== Protein phosphatase 1 regulatory subunit 1A (Ppp1r1a) in Mus musculus ==

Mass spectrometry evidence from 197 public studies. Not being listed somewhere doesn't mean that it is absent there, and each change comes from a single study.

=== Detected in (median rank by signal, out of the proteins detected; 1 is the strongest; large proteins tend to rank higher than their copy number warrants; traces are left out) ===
- MIN6 cells | rank 520 of 5600 (2 studies, 260 to 780)
- pancreatic islets | rank 560 of 5700 (6 studies, 400 to 5600)
- olfactory bulb | rank 930 of 5200 (2 studies, 880 to 980)
- frontal cortex | rank 1100 of 4200 (3 studies, 560 to 2800)
- cortex | rank 1100 of 3400 (4 studies, 630 to 2000)
- dentate gyrus granule cell layer | rank 1200 of 3700 (1 study)
- striatum | rank 1500 of 6100 (6 studies, 1100 to 5000)
- dentate gyrus | rank 1300 of 3800 (2 studies, 850 to 1700)
- retina | rank 1300 of 3700 (6 studies, 840 to 2400)
- triceps brachii muscle | rank 950 of 2000 (1 study)
- cerebrospinal fluid | rank 1100 of 2500 (2 studies, 1000 to 1100)
- motor cortex | rank 990 of 2100 (1 study)
- lens | rank 1300 of 3200 (1 study)
- cerebral cortex | rank 1600 of 5000 (13 studies, middle half 1400 to 1900)
- hippocampus | rank 1600 of 4200 (31 studies, middle half 1100 to 2000)
- tibialis anterior muscle | rank 1100 of 2000 (1 study)
- soleus muscle | rank 1300 of 2700 (3 studies, 610 to 1400)
- cortical neurons | rank 2000 of 5800 (6 studies, 650 to 3600)
- rectus femoris muscle | rank 1300 of 2700 (1 study)
- kidney cortex | rank 1100 of 1700 (2 studies, 1000 to 1200)
- skeletal muscle | rank 1700 of 3800 (9 studies, middle half 1500 to 2100)
- cerebellum | rank 2100 of 5700 (6 studies, 440 to 2900)
- gastrocnemius muscle | rank 1800 of 4100 (3 studies, 1100 to 2600)
- brain | rank 2000 of 5400 (35 studies, middle half 1600 to 2500)
- cortico-hippocampal neurons | rank 1700 of 3800 (1 study)
- epididymal white adipose tissue | rank 2100 of 5500 (4 studies, 1400 to 3500)
- mixed forebrain culture | rank 1700 of 3300 (1 study)
- forebrain | rank 1200 of 1800 (1 study)
- hypothalamus | rank 2400 of 6700 (4 studies, 2200 to 4600)
- prefrontal cortex | rank 2300 of 6200 (3 studies, 2300 to 2600)
- blood plasma | rank 1400 of 2400 (1 study)
- circle of Willis | rank 1900 of 4000 (1 study)
- pancreatic beta cells | rank 1600 of 2700 (2 studies, 75 to 3100)
- subcutaneous white adipose tissue | rank 2400 of 6100 (3 studies, 2400 to 3500)
- embryonic cerebral cortex | rank 2500 of 6200 (2 studies, 1700 to 3300)
- kidney | rank 2400 of 5800 (18 studies, middle half 1200 to 2900)
- muscle | rank 1900 of 3500 (2 studies, 1800 to 2100)
- diaphragm | rank 2600 of 6100 (1 study)
- brainstem | rank 2000 of 3300 (1 study)
- muscle-tendon junction | rank 2100 of 3400 (1 study)
- hippocampal CA pyramidal cell layer | rank 2200 of 3800 (1 study)
- corpus callosum | rank 2600 of 5100 (2 studies, 1100 to 4000)
- anterior presomitic mesoderm | rank 3200 of 7800 (1 study)
- spinal cord | rank 2200 of 3500 (3 studies, 2100 to 3400)
- hippocampal neurons | rank 3300 of 8000 (1 study)
- cultured hippocampal neurons | rank 2500 of 4400 (1 study)
- spinal cord stem cell cultures | rank 2600 of 4900 (1 study)
- pluripotent stem cells | rank 3200 of 7000 (1 study)
- neural progenitor cells | rank 2700 of 4600 (2 studies, 1500 to 3800)
- neural stem cells | rank 3200 of 6200 (2 studies, 2000 to 4400)
- kidney tubules | rank 3200 of 6100 (2 studies, 2600 to 3800)
- thalamus | rank 3900 of 8800 (1 study)
- cardiac outflow tract | rank 3300 of 6200 (1 study)
- brain endothelial cells | rank 3800 of 7200 (1 study)
- brown adipose tissue | rank 3600 of 6000 (5 studies, 1700 to 3700)
- gonadal adipose tissue | rank 3800 of 6400 (1 study)
- subcutaneous adipose tissue | rank 4400 of 8700 (1 study)
- nucleus accumbens | rank 3500 of 5400 (1 study)
- gonadal white adipocytes | rank 4200 of 7600 (1 study)
- neocortex | rank 3500 of 5100 (1 study)
- somites | rank 4300 of 7500 (1 study)
- glomerulus | rank 3900 of 6300 (3 studies, 2600 to 4100)
- visceral adipose tissue | rank 4700 of 8700 (1 study)
- neuroblastoma tumor | rank 4900 of 8200 (2 studies, 4200 to 5600)
- dorsal root ganglion | rank 5400 of 8800 (2 studies, 5300 to 5400)
- embryo head | rank 5200 of 7400 (1 study)
- glomeruli | rank 6100 of 9700 (1 study)

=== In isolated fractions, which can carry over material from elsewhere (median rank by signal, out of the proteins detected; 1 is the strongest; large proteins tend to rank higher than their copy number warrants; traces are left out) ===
- MIN6 cells, culture medium | rank 100 of 1100 (1 study)
- cortical neuron neurites, neurites | rank 660 of 4500 (1 study)
- cortical neuron soma, soma | rank 1000 of 5800 (1 study)
- cerebral cortex, synaptoneurosomes | rank 1800 of 8600 (1 study)
- brain, synaptoneurosomes | rank 1300 of 4300 (1 study)
- kidney, nuclear extract | rank 1800 of 7200 (1 study)

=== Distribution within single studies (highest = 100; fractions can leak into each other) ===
- kidney 100, brain 77, liver 35
- kidney 100, brain 60, skeletal muscle 30, subcutaneous white adipose tissue 29, down to large intestine 7
- fractions of neural stem cells: cytosol 100, whole 58, nucleus 15
- frontal cortex 100, olfactory bulb 97, hippocampus 85, striatum 62, down to cerebellum 19

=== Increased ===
- mouse embryonic stem cells (E14TG2a) differentiated towards epiblast-like cells | 24 h of epiblast-like cell induction vs untreated | 1.7x (n=4)
- mouse embryonic stem cells (E14TG2a) differentiated towards epiblast-like cells | 48 h of epiblast-like cell induction vs untreated | 2.6x (n=4)
- mouse embryonic stem cells (E14TG2a) differentiated towards epiblast-like cells | 72 h of epiblast-like cell induction vs untreated | 2.2x (n=4)
- mouse E14Tg2a embryonic stem cells | serum/LIF steady state vs 2iL ground state | 2.1x (n=3)
- mouse E14Tg2a embryonic stem cells | epiblast-like stem cells (72 h) vs 2iL ground state | 2.5x (n=3)
- mouse E14Tg2a embryonic stem cells | 2iL to serum/LIF for 7 days vs 2iL | 1.6x (n=3)
- inguinal white adipose tissue of adult male C57BL/6J mice | high-fat diet-induced obesity vs chow-fed control | 2.1x (n=5)
- kidney of C57BL/6J mice | 4 weeks vs 1 week of age | 2.3x (n=10)
- whole lenses of postnatal day 30 C57BL/6J mice vs whole lenses of postnatal day 1 C57BL/6J mice | postnatal day 30 vs postnatal day 1, wild type | 1.5x (n=3)
- SILAC heavy-labelled mouse MIN6 insulinoma cells | lean-mouse adipocyte EVs (ultracentrifugation) vs vehicle | 1.8x (n=4)
- skeletal muscle of C57BL/6N mice | CAG-TFAM overexpression vs control | 3x (n=4)
- subcutaneous white adipose tissue of male C57BL/6J mice | cold (5 °C) vs thermoneutral (30 °C), 3 weeks | 2.4x (n=5)

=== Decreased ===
- primary cortical neurons cultured from E16.5 C57BL/6 mouse embryos | NMDA-induced chemical LTD vs untreated | 1.4x (n=4)
- mouse E14Tg2a embryonic stem cells | 2iL to serum/LIF for 3 days vs 2iL | quantified only in 2iL ground state (n=3)
- mouse embryonic stem cell-derived gastruloids | 48 h vs 0 h | quantified only in 0 h (n=3)
- mouse embryonic stem cell-derived gastruloids | 96 h vs 0 h | quantified only in 0 h (n=3)
- mouse embryonic stem cell-derived gastruloids | 120 h vs 0 h | quantified only in 0 h (n=3)
- medium conditioned for 24 h by gonadal white adipose tissue adipocytes from high-fat-diet-fed mice | medium from Atg7 knockout adipocytes vs medium from wild type adipocytes, both on high-fat diet | 2.9x (n=4)
- kidney of male mice | ischemia-reperfusion injury vs sham, both on methionine-deprived diet | 2.5x (n=3)
- kidney of mice with hepatocyte-specific Uox deletion and control mice | liver-specific Uox knockout vs control | 1.8x (n=6)
- pancreatic islets of female mice | beta-cell Vps41 knockout vs floxed control | 2.7x (n=3)
- islets of Langerhans from young adult mice | beta-cell Atg7 knockout vs littermate control | 1.3x (n=3)

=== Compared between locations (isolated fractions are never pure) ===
- Mus musculus | brain capillary fraction vs whole brain lysate | quantified only in whole brain (n=4)
- Mus musculus | isolated brain endothelial cells vs full brain tissue | 39x lower (n=4)
- Mus musculus | cerebellum vs frontal cortex | 5.4x lower (n=8)
- Mus musculus | dentate gyrus granule cells vs CA pyramidal cells | 3x higher (n=2)
- Mus musculus nuclear extract | kidney vs liver, ZT4 | quantified only in Kidney ZT4 (n=3)
- Mus musculus nuclear extract | kidney vs liver, ZT7 | quantified only in Kidney ZT7 (n=3)
- Mus musculus nuclear extract | kidney vs liver, ZT10 | quantified only in Kidney ZT10 (n=3)
- Mus musculus | liver vs brain | 2.2x lower (n=2)
- mouse neural stem cells | nucleus vs whole cell input | 3.8x lower (n=4)
- mouse neural stem cells | nucleus vs cytosol | 6.6x lower (n=4)

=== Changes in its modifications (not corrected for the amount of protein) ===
- S6 phosphorylation (Q9ERT9): mouse embryonic stem cells (E14TG2a) differentiated towards epiblast-like cells | 72 h of epiblast-like cell induction vs untreated | 4.2x higher (n=4)
- S67 phosphorylation (Q9ERT9): brain (anterior left hemisphere) of mice | P301S (PS19) tauopathy model vs wild type | 1.8x higher (n=4)
- S67 phosphorylation (Q9ERT9): ULK1/ULK2 double knockout mouse embryonic fibroblasts | HBSS starvation (1 h) vs fed DMEM, in ULK1-re-expressing cells | 4.6x lower (n=5)
- S67 phosphorylation (Q9ERT9): mouse embryonic stem cells (E14TG2a) differentiated towards epiblast-like cells | 72 h of epiblast-like cell induction vs untreated | 2.4x higher (n=4)
- T35 phosphorylation (Q9ERT9): isolated pancreatic islets of mice | norepinephrine (30 min) vs untreated | 1.3x lower (n=3)